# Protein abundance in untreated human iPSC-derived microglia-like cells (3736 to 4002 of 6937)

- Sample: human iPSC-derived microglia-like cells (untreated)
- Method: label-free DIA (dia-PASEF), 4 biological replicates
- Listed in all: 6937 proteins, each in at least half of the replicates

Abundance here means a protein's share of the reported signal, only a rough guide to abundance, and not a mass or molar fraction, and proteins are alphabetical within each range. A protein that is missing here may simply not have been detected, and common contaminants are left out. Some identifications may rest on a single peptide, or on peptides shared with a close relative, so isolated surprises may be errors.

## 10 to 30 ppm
- AAR2 (Protein AAR2 homolog)
- ABCC5 (ATP-binding cassette sub-family C member 5)
- ACOT8 (Acyl-coenzyme A thioesterase 8)
- ADO (2-aminoethanethiol dioxygenase)
- AGPAT3 (1-acyl-sn-glycerol-3-phosphate acyltransferase gamma)
- ALDH1L2 (Mitochondrial 10-formyltetrahydrofolate dehydrogenase)
- AP4E1 (AP-4 complex subunit epsilon-1)
- APP (Amyloid-beta precursor protein)
- ARHGAP26 (Rho GTPase-activating protein 26)
- ARIH2 (E3 ubiquitin-protein ligase ARIH2)
- ARMH3 (Armadillo-like helical domain-containing protein 3)
- ASCC1 (Activating signal cointegrator 1 complex subunit 1)
- ASH2L (Set1/Ash2 histone methyltransferase complex subunit ASH2)
- ATG16L1 (Autophagy-related protein 16-1)
- ATP2C1 (Calcium-transporting ATPase type 2C member 1)
- ATRX (Transcriptional regulator ATRX)
- BAG5 (BAG family molecular chaperone regulator 5)
- BNIP1 (Vesicle transport protein SEC20)
- BRF1 (Transcription factor IIIB 90 kDa subunit)
- BRK1 (Protein BRICK1)
- CASK (Peripheral plasma membrane protein CASK)
- CASP6 (Caspase-6)
- CCDC50 (Coiled-coil domain-containing protein 50)
- CCS (Copper chaperone for superoxide dismutase)
- CD276 (CD276 antigen)
- CD33 (Myeloid cell surface antigen CD33)
- CDK6 (Cyclin-dependent kinase 6)
- CFAP45 (Cilia- and flagella-associated protein 45)
- CHAMP1 (Chromosome alignment-maintaining phosphoprotein 1)
- CHCHD1 (Small ribosomal subunit protein mS37)
- CHD9 (Chromodomain-helicase-DNA-binding protein 9)
- CHKB (Choline/ethanolamine kinase)
- CHMP7 (Charged multivesicular body protein 7)
- CHRAC1 (Chromatin accessibility complex protein 1)
- CISD3 (CDGSH iron-sulfur domain-containing protein 3, mitochondrial)
- CLCC1 (Chloride channel CLIC-like protein 1)
- CLPTM1L (Lipid scramblase CLPTM1L)
- CMKLR1 (Chemerin-like receptor 1)
- CMTM3 (CKLF-like MARVEL transmembrane domain-containing protein 3)
- CNPY4 (Protein canopy homolog 4)
- COA7 (Cytochrome c oxidase assembly factor 7)
- CPNE2 (Copine-2)
- CTCF (Transcriptional repressor CTCF)
- CTDP1 (RNA polymerase II subunit A C-terminal domain phosphatase)
- CTNNA1 (Catenin alpha-1)
- DAPP1 (Dual adapter for phosphotyrosine and 3-phosphotyrosine and 3-phosphoinositide)
- DHX16 (Pre-mRNA-splicing factor ATP-dependent RNA helicase DHX16)
- DHX29 (ATP-dependent RNA helicase DHX29)
- DHX57 (Putative ATP-dependent RNA helicase DHX57)
- DIPK2A (Divergent protein kinase domain 2A)
- DOP1B (Protein DOP1B)
- DPYSL3 (Dihydropyrimidinase-related protein 3)
- DR1 (Protein Dr1)
- DRAM2 (DNA damage-regulated autophagy modulator protein 2)
- DTNBP1 (Dysbindin)
- DUS3L (tRNA-dihydrouridine(47) synthase [NAD(P)(+)]-like)
- EED (Polycomb protein EED)
- EGLN1 (Egl nine homolog 1)
- EIF1AY (Eukaryotic translation initiation factor 1A, Y-chromosomal)
- ELP1 (Elongator complex protein 1)
- ELP2 (Elongator complex protein 2)
- EPS15 (Epidermal growth factor receptor substrate 15)
- ERCC4 (DNA repair endonuclease XPF)
- ERGIC2 (Endoplasmic reticulum-Golgi intermediate compartment protein 2)
- ERGIC3 (Endoplasmic reticulum-Golgi intermediate compartment protein 3)
- EXOSC1 (Exosome complex component CSL4)
- EXOSC5 (Exosome complex component RRP46)
- F8A1 (40-kDa huntingtin-associated protein)
- FAM136A (Protein FAM136A)
- FAM83D (Protein FAM83D)
- FHIP2A (FHF complex subunit HOOK interacting protein 2A)
- FMR1 (Fragile X messenger ribonucleoprotein 1)
- FOCAD (Focadhesin)
- FOXK1 (Forkhead box protein K1)
- FRG1 (Protein FRG1)
- FTO (Alpha-ketoglutarate-dependent dioxygenase FTO)
- G3BP2 (Ras GTPase-activating protein-binding protein 2)
- GIPC1 (PDZ domain-containing protein GIPC1)
- GNG12 (Guanine nucleotide-binding protein G(I)/G(S)/G(O) subunit gamma-12)
- GPHN (Gephyrin)
- GPR183 (G-protein coupled receptor 183)
- GPR34 (Probable G-protein coupled receptor 34)
- GTF2H4 (General transcription factor IIH subunit 4)
- GUK1 (Guanylate kinase)
- HBS1L (HBS1-like protein)
- HECA (Headcase protein homolog)
- HIF1AN (Hypoxia-inducible factor 1-alpha inhibitor)
- HINT3 (Adenosine 5'-monophosphoramidase HINT3)
- HKDC1 (Hexokinase HKDC1)
- HMGN3 (High mobility group nucleosome-binding domain-containing protein 3)
- HPS3 (BLOC-2 complex member HPS3)
- HSDL1 (Inactive hydroxysteroid dehydrogenase-like protein 1)
- HSPB1 (Heat shock protein beta-1)
- ILKAP (Integrin-linked kinase-associated serine/threonine phosphatase 2C)
- IMP3 (U3 small nucleolar ribonucleoprotein protein IMP3)
- INPP5B (Type II inositol 1,4,5-trisphosphate 5-phosphatase)
- INTS5 (Integrator complex subunit 5)
- INTS9 (Integrator complex subunit 9)
- IRAK3 (Interleukin-1 receptor-associated kinase 3)
- KANK2 (KN motif and ankyrin repeat domain-containing protein 2)
- KBTBD2 (Kelch repeat and BTB domain-containing protein 2)
- KLC2 (Kinesin light chain 2)
- KLHL36 (Kelch-like protein 36)
- KPNA1 (Importin subunit alpha-5)
- LANCL1 (Glutathione S-transferase LANCL1)
- LIMD1 (LIM domain-containing protein 1)
- LIMK1 (LIM domain kinase 1)
- LPIN1 (Phosphatidate phosphatase LPIN1)
- LSG1 (Large subunit GTPase 1 homolog)
- LSM14A (Protein LSM14 homolog A)
- LYSMD2 (LysM and putative peptidoglycan-binding domain-containing protein 2)
- LYZ (Lysozyme C)
- MAP3K3 (Mitogen-activated protein kinase kinase kinase 3)
- MAP7D1 (MAP7 domain-containing protein 1)
- MARCHF5 (E3 ubiquitin-protein ligase MARCHF5)
- MED23 (Mediator of RNA polymerase II transcription subunit 23)
- METTL13 (eEF1A lysine and N-terminal methyltransferase)
- MIPEP (Mitochondrial intermediate peptidase)
- MOB3C (MOB kinase activator 3C)
- MON2 (Protein MON2 homolog)
- MRPL20 (Large ribosomal subunit protein bL20m)
- MRPL34 (Large ribosomal subunit protein bL34m)
- MRPL42 (Large ribosomal subunit protein mL42)
- MT-CO3 (Cytochrome c oxidase subunit 3)
- MT2A/MT1E/MT1G/… (Metallothionein-2)
- MTMR6 (Phosphatidylinositol-3,5-bisphosphate 3-phosphatase MTMR6)
- MX1 (Interferon-induced GTP-binding protein Mx1)
- MYO1A (Unconventional myosin-Ia)
- NAA30 (N-alpha-acetyltransferase 30)
- NAE1 (NEDD8-activating enzyme E1 regulatory subunit)
- NAGPA (N-acetylglucosamine-1-phosphodiester alpha-N-acetylglucosaminidase)
- NAXD (ATP-dependent (S)-NAD(P)H-hydrate dehydratase)
- NBAS (NBAS subunit of NRZ tethering complex)
- NBN (Nibrin)
- NDUFAF5 (Arginine-hydroxylase NDUFAF5, mitochondrial)
- NECAP1 (Adaptin ear-binding coat-associated protein 1)
- NEDD4L (E3 ubiquitin-protein ligase NEDD4-like)
- NFAM1 (NFAT activation molecule 1)
- NIFK (MKI67 FHA domain-interacting nucleolar phosphoprotein)
- NLRP7 (NACHT, LRR and PYD domains-containing protein 7)
- NME6 (Nucleoside diphosphate kinase 6)
- NMES1 (Normal mucosa of esophagus-specific gene 1 protein)
- NOC4L (Nucleolar complex protein 4 homolog)
- NOP16 (Nucleolar protein 16)
- NOP9 (Nucleolar protein 9)
- NR3C1 (Glucocorticoid receptor)
- NR4A3 (Nuclear receptor subfamily 4 group A member 3)
- NUDT1 (Oxidized purine nucleoside triphosphate hydrolase)
- NUP35 (Nucleoporin NUP35)
- NUTF2 (Nuclear transport factor 2)
- NXN (Nucleoredoxin)
- PAFAH2 (Platelet-activating factor acetylhydrolase 2, cytoplasmic)
- PARL (Presenilin-associated rhomboid-like protein, mitochondrial)
- PAXBP1 (PAX3- and PAX7-binding protein 1)
- PBDC1 (Protein PBDC1)
- PCIF1 (mRNA (2'-O-methyladenosine-N(6)-)-methyltransferase)
- PDLIM1 (PDZ and LIM domain protein 1)
- PELO (Protein pelota homolog)
- PFDN1 (Prefoldin subunit 1)
- PHF3 (PHD finger protein 3)
- PHYKPL (5-phosphohydroxy-L-lysine phospho-lyase)
- PIGBOS1 (Protein PIGBOS1)
- PIPOX (Peroxisomal sarcosine oxidase)
- PLXNA2 (Plexin-A2)
- PNKD (Probable thioesterase PNKD)
- POLA2 (DNA polymerase alpha subunit B)
- PPIL4 (Peptidyl-prolyl cis-trans isomerase-like 4)
- PPP4R3B (Serine/threonine-protein phosphatase 4 regulatory subunit 3B)
- PRAG1 (Inactive tyrosine-protein kinase PRAG1)
- PSMB9 (Proteasome subunit beta type-9)
- PTER (N-acetyltaurine hydrolase)
- PTPRA (Receptor-type tyrosine-protein phosphatase alpha)
- PWP2 (Periodic tryptophan protein 2 homolog)
- PXDC1 (PX domain-containing protein 1)
- QPCTL (Glutaminyl-peptide cyclotransferase-like protein)
- QRICH1 (Transcriptional regulator QRICH1)
- QTRT2 (Queuine tRNA-ribosyltransferase accessory subunit 2)
- RAB11A (Ras-related protein Rab-11A)
- RAB12 (Ras-related protein Rab-12)
- RABGAP1 (Rab GTPase-activating protein 1)
- RASA3 (Ras GTPase-activating protein 3)
- RB1 (Retinoblastoma-associated protein)
- RBM26 (RNA-binding protein 26)
- RCN1 (Reticulocalbin-1)
- RCOR1 (REST corepressor 1)
- RETREG2 (Reticulophagy regulator 2)
- RFX1 (MHC class II regulatory factor RFX1)
- RINL (Ras and Rab interactor-like protein)
- RPS6KB1 (Ribosomal protein S6 kinase beta-1)
- RRM2B (Ribonucleoside-diphosphate reductase subunit M2 B)
- RRS1 (Ribosome biogenesis regulatory protein homolog)
- RWDD4 (RWD domain-containing protein 4)
- SBNO1 (Protein strawberry notch homolog 1)
- SCAF4 (SR-related and CTD-associated factor 4)
- SENP3 (Sentrin-specific protease 3)
- SEPHS2 (Selenide, water dikinase 2)
- SEPSECS (O-phosphoseryl-tRNA(Sec) selenium transferase)
- SERF2 (Small EDRK-rich factor 2)
- SERPINF1 (Pigment epithelium-derived factor)
- SF3B4 (Splicing factor 3B subunit 4)
- SIGLEC7 (Sialic acid-binding Ig-like lectin 7)
- SKP1 (S-phase kinase-associated protein 1)
- SLC25A25 (Mitochondrial adenyl nucleotide antiporter SLC25A25)
- SLC2A8 (Solute carrier family 2, facilitated glucose transporter member 8)
- SLC30A7 (Zinc transporter 7)
- SLC31A1 (High affinity copper uptake protein 1)
- SLC35A3 (UDP-N-acetylglucosamine transporter)
- SLC37A4 (Glucose-6-phosphate exchanger SLC37A4)
- SLC39A1 (Zinc transporter ZIP1)
- SLC4A1AP (Kanadaptin)
- SLC67A1 (Solute carrier family 67 member A1)
- SLC7A8 (Large neutral amino acids transporter small subunit 2)
- SLK (STE20-like serine/threonine-protein kinase)
- SMARCD1 (SWI/SNF-related matrix-associated actin-dependent regulator of chromatin subfamily D member 1)
- SMC4 (Structural maintenance of chromosomes protein 4)
- SMYD5 (Protein-lysine N-trimethyltransferase SMYD5)
- SNAP29 (Synaptosomal-associated protein 29)
- SNX15 (Sorting nexin-15)
- SPAST (Spastin)
- SPECC1 (Cytospin-B)
- SPG7 (Mitochondrial inner membrane m-AAA protease component paraplegin)
- STK38 (Serine/threonine-protein kinase 38)
- STK39 (STE20/SPS1-related proline-alanine-rich protein kinase)
- STX8 (Syntaxin-8)
- SYNGR1 (Synaptogyrin-1)
- TAF12 (Transcription initiation factor TFIID subunit 12)
- TAF5 (Transcription initiation factor TFIID subunit 5)
- TASOR (Protein TASOR)
- TATDN1 (Deoxyribonuclease TATDN1)
- TBC1D10C (Carabin)
- TBC1D13 (TBC1 domain family member 13)
- TBC1D23 (TBC1 domain family member 23)
- THBS1 (Thrombospondin-1)
- THEMIS2 (Protein THEMIS2)
- TLE3 (Transducin-like enhancer protein 3)
- TLN2 (Talin-2)
- TLR3 (Toll-like receptor 3)
- TMEM184C (Transmembrane protein 184C)
- TMEM214 (Transmembrane protein 214)
- TMSB4X (Thymosin beta-4)
- TMX4 (Thioredoxin-related transmembrane protein 4)
- TNFAIP8L1 (Tumor necrosis factor alpha-induced protein 8-like protein 1)
- TOX4 (TOX high mobility group box family member 4)
- TRAF2 (TNF receptor-associated factor 2)
- TRAF6 (TNF receptor-associated factor 6)
- TRAPPC10 (Trafficking protein particle complex subunit 10)
- TRIM13 (E3 ubiquitin-protein ligase TRIM13)
- TRIM5 (Tripartite motif-containing protein 5)
- TRIO (Triple functional domain protein)
- TRMT1L (tRNA (guanine(27)-N(2))-dimethyltransferase)
- TSPAN15 (Tetraspanin-15)
- TYK2 (Non-receptor tyrosine-protein kinase TYK2)
- UBE2J2 (Ubiquitin-conjugating enzyme E2 J2)
- UNC119 (Protein unc-119 homolog A)
- UPB1 (Beta-ureidopropionase)
- UPF2 (Regulator of nonsense transcripts 2)
- URB2 (Unhealthy ribosome biogenesis protein 2 homolog)
- UTP6 (U3 small nucleolar RNA-associated protein 6 homolog)
- VMP1 (Vacuole membrane protein 1)
- VRK3 (Serine/threonine-protein kinase VRK3)
- VSIR (V-type immunoglobulin domain-containing suppressor of T-cell activation)
- WASHC2A (WASH complex subunit 2A)
- WDFY3 (WD repeat and FYVE domain-containing protein 3)
- WDR45B (WD repeat domain phosphoinositide-interacting protein 3)
- ZC3H11A (Zinc finger CCCH domain-containing protein 11A)
- ZFP36L2 (mRNA decay activator protein ZFP36L2)
- ZFR (Zinc finger RNA-binding protein)